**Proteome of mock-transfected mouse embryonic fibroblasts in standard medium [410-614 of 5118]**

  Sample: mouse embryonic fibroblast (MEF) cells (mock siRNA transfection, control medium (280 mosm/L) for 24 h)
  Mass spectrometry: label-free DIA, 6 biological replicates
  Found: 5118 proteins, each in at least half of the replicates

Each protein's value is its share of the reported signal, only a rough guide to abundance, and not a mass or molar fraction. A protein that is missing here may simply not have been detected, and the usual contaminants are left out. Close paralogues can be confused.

| gene | abundance (ppm) |
| --- | --- |
| Gpi | 410 |
| Nop56 | 410 |
| Rtn3 | 410 |
| Ywhab | 410 |
| Cnn3 | 400 |
| Vat1 | 400 |
| Eif3d | 400 |
| Aldh2 | 400 |
| Ppp2cb/Ppp2ca | 390 |
| Bub3 | 390 |
| Lars1 | 390 |
| Top2a | 390 |
| Eif3h | 390 |
| Marcksl1 | 390 |
| Magoh/Magohb | 390 |
| Por | 390 |
| Eif3c | 390 |
| Ube2n | 390 |
| Tln1 | 390 |
| Psmc4 | 390 |
| Serbp1 | 390 |
| Alyref | 380 |
| Dek | 380 |
| Coro1b | 380 |
| Snrpe | 380 |
| Psmc2 | 380 |
| Dlst | 370 |
| Dars1 | 370 |
| Dld | 370 |
| Rbm39 | 370 |
| Smarca5 | 370 |
| Ppa1 | 370 |
| Tpt1 | 370 |
| Gsta4 | 370 |
| Thrap3 | 370 |
| Sptbn1 | 370 |
| Psmd13 | 370 |
| Mapk1 | 370 |
| Copb2 | 370 |
| Uqcrq | 370 |
| Glud1 | 370 |
| Sf3b3 | 370 |
| Ap2m1 | 370 |
| Psmc5 | 370 |
| Rsl1d1 | 360 |
| Etfa | 360 |
| Pdha1 | 360 |
| Nup93 | 360 |
| Tpm4 | 360 |
| Surf4 | 360 |
| Kars1 | 360 |
| Aprt | 360 |
| Mcm6 | 360 |
| Idh3g | 360 |
| Cox6c | 360 |
| Psme1 | 360 |
| Arpc3 | 360 |
| Rab1a | 360 |
| Epb41l2 | 360 |
| Ddx17 | 360 |
| Eif3a | 360 |
| Psma5 | 360 |
| Hspa4 | 360 |
| Fkbp10 | 360 |
| Serpinb6 | 350 |
| Atp5if1 | 350 |
| Hadhb | 350 |
| Fam162a | 350 |
| Sumo2/Sumo3 | 350 |
| Mcm2 | 350 |
| Trap1 | 350 |
| Dync1h1 | 350 |
| Sptan1 | 350 |
| Cavin1 | 350 |
| Rnps1 | 350 |
| Uqcrfs1 | 350 |
| Iars1 | 350 |
| Vapa | 350 |
| Nars1 | 350 |
| Gsn | 350 |
| Prep | 340 |
| Arcn1 | 340 |
| Bclaf1 | 340 |
| Ybx3 | 340 |
| Cycs | 340 |
| Ap2b1 | 340 |
| Psmb1 | 340 |
| P4ha2 | 340 |
| Rangap1 | 340 |
| Rpn2 | 330 |
| Uqcrc2 | 330 |
| Lap3 | 330 |
| Gnai1/Gnai2/Gnai3 | 330 |
| Rars1 | 330 |
| Eif3b | 330 |
| Srrt | 330 |
| Cbx1 | 330 |
| Septin2 | 330 |
| Ddx1 | 330 |
| Myef2 | 330 |
| Bcap31 | 330 |
| Tcea1 | 330 |
| Ywhaq | 330 |
| Gna13 | 330 |
| Psma3 | 320 |
| Ddb1 | 320 |
| Nolc1 | 320 |
| Psmd8 | 320 |
| Slc25a24 | 320 |
| Capn2 | 320 |
| Rps24 | 320 |
| Rab1b | 320 |
| Atp1a2/Atp1a1 | 320 |
| Prpf8 | 320 |
| Psph | 320 |
| Matr3 | 320 |
| Lasp1 | 320 |
| Eif3l | 320 |
| Cav1 | 320 |
| Sf3b1 | 310 |
| Acat1 | 310 |
| Prdx3 | 310 |
| Bzw1 | 310 |
| Spcs2 | 310 |
| Clic4 | 310 |
| Eif2s3x | 310 |
| Cad | 310 |
| Rab18 | 310 |
| Pebp1 | 310 |
| Sod1 | 310 |
| Lima1 | 300 |
| Cdv3 | 300 |
| Capza2 | 300 |
| Tars1 | 300 |
| Apex1 | 300 |
| Dazap1 | 300 |
| Prdx5 | 300 |
| Pdlim7 | 300 |
| Sap18 | 300 |
| Ola1 | 300 |
| Rbm8a | 300 |
| Acly | 300 |
| Acsf2 | 300 |
| Mtco2 | 300 |
| Esd | 300 |
| Hadha | 300 |
| Pycr2 | 300 |
| Ugdh | 300 |
| Fubp1 | 300 |
| Actr2 | 300 |
| Rplp1 | 300 |
| Tpp2 | 300 |
| RTRAF | 300 |
| Ctsz | 300 |
| Dpysl2 | 290 |
| Rrbp1 | 290 |
| Vdac3 | 290 |
| Akr1b1 | 290 |
| Pdap1 | 290 |
| Ilf3 | 290 |
| Abcf1 | 290 |
| Actn4 | 290 |
| Map1lc3a/Map1lc3b | 290 |
| Lonp1 | 290 |
| Slc16a3 | 290 |
| Ptbp1 | 290 |
| Rrm1 | 290 |
| Ruvbl2 | 290 |
| Api5 | 290 |
| Fkbp2 | 290 |
| Snu13 | 290 |
| Eif3i | 280 |
| Slc7a5 | 280 |
| Eif1a/Eif1ax | 280 |
| Hnrnpa0 | 280 |
| Sumo1 | 280 |
| Psmc3 | 280 |
| Abce1 | 280 |
| Snrpa | 280 |
| Otub1 | 280 |
| Hsd17b12 | 280 |
| Hmga1 | 280 |
| Lman2 | 280 |
| Prpf6 | 280 |
| Yars1 | 280 |
| Mta2 | 280 |
| Myof | 280 |
| Lztr1 | 280 |
| Myh10 | 280 |
| Mars1 | 270 |
| Sdha | 270 |
| Ilf2 | 270 |
| Ppid | 270 |
| Actr3 | 270 |
| Aifm1 | 270 |
| G3bp2 | 270 |
| Erp44 | 270 |
| Snrnp200 | 270 |
| Oxct1 | 270 |
| Pdhb | 270 |
| Trim28 | 270 |
| Maoa | 270 |
| Hp1bp3 | 270 |
| Uqcrc1 | 270 |
| Psmd2 | 270 |